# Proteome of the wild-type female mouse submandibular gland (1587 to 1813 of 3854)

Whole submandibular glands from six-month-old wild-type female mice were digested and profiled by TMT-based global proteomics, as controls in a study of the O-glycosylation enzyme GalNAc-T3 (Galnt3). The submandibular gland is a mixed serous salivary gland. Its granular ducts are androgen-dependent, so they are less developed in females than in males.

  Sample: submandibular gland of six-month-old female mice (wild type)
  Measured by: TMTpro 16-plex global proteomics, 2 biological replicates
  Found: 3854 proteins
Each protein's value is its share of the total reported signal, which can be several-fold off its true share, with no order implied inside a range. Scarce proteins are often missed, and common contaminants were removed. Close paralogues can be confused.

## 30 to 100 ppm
  Aarsd1 (Alanyl-tRNA editing protein Aarsd1)
  Acsl3 (Fatty acid CoA ligase Acsl3)
  Acyp1 (Acylphosphatase-1)
  Akap12 (A-kinase anchor protein 12)
  Akr1c13 (Aldo-keto reductase family 1 member C13)
  Alad (Delta-aminolevulinic acid dehydratase)
  Alg2 (Alpha-1,3/1,6-mannosyltransferase ALG2)
  Alyref (THO complex subunit 4)
  Anp32e (Acidic leucine-rich nuclear phosphoprotein 32 family member E)
  Apool (MICOS complex subunit Mic27)
  Aqp5 (Aquaporin-5)
  Arfgef1 (Brefeldin A-inhibited guanine nucleotide-exchange protein 1)
  Arfgef3 (Brefeldin A-inhibited guanine nucleotide-exchange protein 3)
  Arpc1a (Actin-related protein 2/3 complex subunit 1A)
  Arpc5l (Actin-related protein 2/3 complex subunit 5-like protein)
  Arrb1 (Beta-arrestin-1)
  Atg3 (Ubiquitin-like-conjugating enzyme ATG3)
  Atl2 (Atlastin-2)
  Atp9a (Probable phospholipid-transporting ATPase IIA)
  Atxn2l (Ataxin-2-like protein)
  Bin1 (Myc box-dependent-interacting protein 1)
  Bsdc1 (BSD domain-containing protein 1)
  Bzw2 (eIF5-mimic protein 1)
  C1galt1c1 (C1GALT1-specific chaperone 1)
  C4b (Complement C4-B)
  Cacybp (Calcyclin-binding protein)
  Capg (Macrophage-capping protein)
  Carhsp1 (Calcium-regulated heat stable protein 1)
  Ccdc6 (Coiled-coil domain-containing protein 6)
  Cd9 (CD9 antigen)
  Cdk5 (Cyclin-dependent kinase 5)
  Cdv3 (Protein CDV3)
  Celf1 (CUGBP Elav-like family member 1)
  Chid1 (Chitinase domain-containing protein 1)
  Cldn10 (Claudin-10)
  Cldn3 (Claudin-3)
  Clu (Clusterin)
  Cmbl (Carboxymethylenebutenolidase homolog)
  Cog7 (Conserved oligomeric Golgi complex subunit 7)
  Col18a1 (Collagen alpha-1(XVIII) chain)
  Creld2 (Protein disulfide isomerase Creld2)
  Csnk1a1 (Casein kinase I isoform alpha)
  Cutc (Copper homeostasis protein cutC homolog)
  Cwh43 (PGAP2-interacting protein)
  Dctn3 (Dynactin subunit 3)
  Ddrgk1 (DDRGK domain-containing protein 1)
  Ddx21 (Nucleolar RNA helicase 2)
  Dek (Protein DEK)
  Denr (Density-regulated protein)
  Des (Desmin)
  Dnaja1 (DnaJ homolog subfamily A member 1)
  Dnajc11 (DnaJ homolog subfamily C member 11)
  Dop1b (Protein DOP1B)
  Dpt (Dermatopontin)
  Dusp3 (Dual specificity protein phosphatase 3)
  Eci2 (Enoyl-CoA delta isomerase 2)
  Efl1 (Elongation factor-like GTPase 1)
  Eif6 (Eukaryotic translation initiation factor 6)
  Elapor1 (Endosome/lysosome-associated apoptosis and autophagy regulator 1)
  Elmo1 (Engulfment and cell motility protein 1)
  Emc1 (ER membrane protein complex subunit 1)
  Emc2 (ER membrane protein complex subunit 2)
  Engase (Cytosolic endo-beta-N-acetylglucosaminidase)
  Eps8l2 (Epidermal growth factor receptor kinase substrate 8-like protein 2)
  Erlec1 (Endoplasmic reticulum lectin 1)
  Ero1a (ERO1-like protein alpha)
  Esyt2 (Extended synaptotagmin-2)
  Ewsr1 (RNA-binding protein EWS)
  F2 (Prothrombin)
  Faah (Fatty-acid amide hydrolase 1)
  Fabp3 (Fatty acid-binding protein, heart)
  Fadd (FAS-associated death domain protein)
  Farp1 (FERM, ARHGEF and pleckstrin domain-containing protein 1)
  Fdps (Farnesyl pyrophosphate synthase)
  Fech (Ferrochelatase, mitochondrial)
  Fmo2 (Dimethylaniline monooxygenase [N-oxide-forming] 2)
  Folr1 (Folate receptor alpha)
  Fscn1 (Fascin)
  Gde1 (Glycerophosphodiester phosphodiesterase 1)
  Get3 (ATPase GET3)
  Gltp (Glycolipid transfer protein)
  Gna11 (Guanine nucleotide-binding protein subunit alpha-11)
  Gng5 (Guanine nucleotide-binding protein G(I)/G(S)/G(O) subunit gamma-5)
  Gnmt (Glycine N-methyltransferase)
  Gosr1 (Golgi SNAP receptor complex member 1)
  Gosr2 (Golgi SNAP receptor complex member 2)
  Gpr108 (Protein GPR108)
  Guk1 (Guanylate kinase)
  H1-1 (Histone H1.1)
  H2-Aa (H-2 class II histocompatibility antigen, A-U alpha chain)
  Hcfc1 (Host cell factor 1)
  Hnmt (Histamine N-methyltransferase)
  Hnrnph2 (Heterogeneous nuclear ribonucleoprotein H2)
  Hnrnpul1 (Heterogeneous nuclear ribonucleoprotein U-like protein 1)
  Hprt1 (Hypoxanthine-guanine phosphoribosyltransferase)
  Hsd17b11 (Estradiol 17-beta-dehydrogenase 11)
  Hspa4l (Heat shock 70 kDa protein 4L)
  Igf2r (Cation-independent mannose-6-phosphate receptor)
  Ipo7 (Importin-7)
  Isoc2a (Isochorismatase domain-containing protein 2A)
  Itih2 (Inter-alpha-trypsin inhibitor heavy chain H2)
  Itih4 (Inter alpha-trypsin inhibitor, heavy chain 4)
  Kpna3 (Importin subunit alpha-4)
  Ktn1 (Kinectin)
  Lamc3 (Laminin subunit gamma-3)
  Lgals3 (Galectin-3)
  Llgl2 (LLGL scribble cell polarity complex component 2)
  Lmf2 (Lipase maturation factor 2)
  Lpp (Lipoma-preferred partner homolog)
  Lrrc1 (Leucine-rich repeat-containing protein 1)
  Magt1 (Dolichyl-diphosphooligosaccharide--protein glycosyltransferase subunit MAGT1)
  Man2c1 (Alpha-mannosidase 2C1)
  Map7 (Ensconsin)
  Mapk3 (Mitogen-activated protein kinase 3)
  Mapk9 (Mitogen-activated protein kinase 9)
  Mbnl2 (Muscleblind-like protein 2)
  Mcts1 (Malignant T-cell-amplified sequence 1)
  Mecp2 (Methyl-CpG-binding protein 2)
  Mgat2 (Alpha-1,6-mannosyl-glycoprotein 2-beta-N-acetylglucosaminyltransferase)
  Micos13 (MICOS complex subunit MIC13)
  Mpp7 (MAGUK p55 subfamily member 7)
  Mrpl12 (Large ribosomal subunit protein bL12m)
  Msra (Mitochondrial peptide methionine sulfoxide reductase)
  Mta2 (Metastasis-associated protein MTA2)
  Mtnd5 (NADH-ubiquinone oxidoreductase chain 5)
  Mtx2 (Metaxin-2)
  Myg1 (MYG1 exonuclease)
  Myl11 (Myosin regulatory light chain 11)
  Myo1b (Unconventional myosin-Ib)
  Naa15 (N-alpha-acetyltransferase 15, NatA auxiliary subunit)
  Ndufb11 (NADH dehydrogenase [ubiquinone] 1 beta subcomplex subunit 11, mitochondrial)
  Nhlrc2 (NHL repeat-containing protein 2)
  Nit1 (Deaminated glutathione amidase)
  Nploc4 (Nuclear protein localization protein 4 homolog)
  Nptn (Neuroplastin)
  Nt5c (5'(3')-deoxyribonucleotidase, cytosolic type)
  Nt5c3a (Cytosolic 5'-nucleotidase 3A)
  Ostf1 (Osteoclast-stimulating factor 1)
  P06330 (Ig heavy chain V region AC38 205.12)
  P10404 (MLV-related proviral Env polyprotein)
  P2rx4 (P2X purinoceptor 4)
  Pafah1b3 (Platelet-activating factor acetylhydrolase IB subunit alpha1)
  Pakap (PALM2-AKAP2 fusion protein)
  Pawr (PRKC apoptosis WT1 regulator protein)
  Pcna (Proliferating cell nuclear antigen)
  Pcyox1 (Prenylcysteine oxidase 1)
  Pds5a (Sister chromatid cohesion protein PDS5 homolog A)
  Pfdn2 (Prefoldin subunit 2)
  Phpt1 (14 kDa phosphohistidine phosphatase)
  Pkp1 (Plakophilin-1)
  Plcd1 (1-phosphatidylinositol 4,5-bisphosphate phosphodiesterase delta-1)
  Plet1 (Placenta-expressed transcript 1 protein)
  Ppp1cb (Serine/threonine-protein phosphatase PP1-beta catalytic subunit)
  Ppp3ca (Protein phosphatase 3 catalytic subunit alpha)
  Prkag1 (5'-AMP-activated protein kinase subunit gamma-1)
  Prkca (Protein kinase C alpha type)
  Prpf40a (Pre-mRNA-processing factor 40 homolog A)
  Psmb8 (Proteasome subunit beta type-8)
  Pxn (Paxillin)
  Qsox1 (Sulfhydryl oxidase 1)
  Rab35 (Ras-related protein Rab-35)
  Rab3gap1 (Rab3 GTPase-activating protein catalytic subunit)
  Rab4a (Ras-related protein Rab-4A)
  Rabl6 (Rab-like protein 6)
  Rangap1 (Ran GTPase-activating protein 1)
  Rbm25 (RNA-binding protein 25)
  Rbm8a (RNA-binding protein 8A)
  Rbp1 (Retinol-binding protein 1)
  Rheb (GTP-binding protein Rheb)
  Rigi (Antiviral innate immune response receptor RIG-I)
  Rmdn1 (Regulator of microtubule dynamics protein 1)
  Rtn3 (Reticulon-3)
  S100a13 (Protein S100-A13)
  Safb (Scaffold attachment factor B1)
  Scamp3 (Secretory carrier-associated membrane protein 3)
  Sdr39u1 (Epimerase family protein SDR39U1)
  Setd3 (Actin-histidine N-methyltransferase)
  Sf1 (Splicing factor 1)
  Sfxn2 (Sideroflexin-2)
  Sfxn3 (Sideroflexin-3)
  Sgpl1 (Sphingosine-1-phosphate lyase 1)
  Sgsm3 (Small G protein signaling modulator 3)
  Sh3bgrl2 (SH3 domain-binding glutamic acid-rich-like protein 2)
  Sirt2 (NAD-dependent protein deacetylase sirtuin-2)
  Skt (Sickle tail protein)
  Slc35b2 (Adenosine 3'-phospho 5'-phosphosulfate transporter 1)
  Sltm (SAFB-like transcription modulator)
  Smarca5 (SWI/SNF-related matrix-associated actin-dependent regulator of chromatin subfamily A member 5)
  Smu1 (WD40 repeat-containing protein SMU1)
  Snrpd3 (Small nuclear ribonucleoprotein Sm D3)
  Snu13 (NHP2-like protein 1)
  Snx12 (Sorting nexin-12)
  Snx9 (Sorting nexin-9)
  Sorbs3 (Vinexin)
  Spcs1 (Signal peptidase complex subunit 1)
  Srsf6 (Serine/arginine-rich splicing factor 6)
  St14 (Suppressor of tumorigenicity 14 protein homolog)
  Stoml2 (Stomatin-like protein 2, mitochondrial)
  Stxbp3 (Syntaxin-binding protein 3)
  Sugt1 (Protein SGT1 homolog)
  Suox (Sulfite oxidase, mitochondrial)
  Supt16h (FACT complex subunit SPT16)
  Supt5h (Transcription elongation factor SPT5)
  Tacc2 (Transforming acidic coiled-coil-containing protein 2)
  Tapbp (Tapasin)
  Tbc1d15 (TBC1 domain family member 15)
  Tcea1 (Transcription elongation factor A protein 1)
  Tcerg1 (Transcription elongation regulator 1)
  Tcof1 (Treacle protein)
  Timm9 (Mitochondrial import inner membrane translocase subunit Tim9)
  Tmem263 (Transmembrane protein 263)
  Tmx1 (Thioredoxin-related transmembrane protein 1)
  Tom1 (Target of Myb1 membrane trafficking protein)
  Tor1aip1 (Torsin-1A-interacting protein 1)
  Tppp3 (Tubulin polymerization-promoting protein family member 3)
  Tra2b (Transformer-2 protein homolog beta)
  Trabd (TraB domain-containing protein)
  Tsn (Translin)
  Tspan8 (Tetraspanin-8)
  Txndc12 (Thioredoxin domain-containing protein 12)
  Uap1l1 (UDP-N-acetylhexosamine pyrophosphorylase-like protein 1)
  Uba6 (Ubiquitin-like modifier-activating enzyme 6)
  Usp4 (Ubiquitin carboxyl-terminal hydrolase 4)
  Vbp1 (Prefoldin subunit 3)
  Vps13c (Intermembrane lipid transfer protein VPS13C)
  Vps45 (Vacuolar protein sorting-associated protein 45)
  Ybx3 (Y-box-binding protein 3)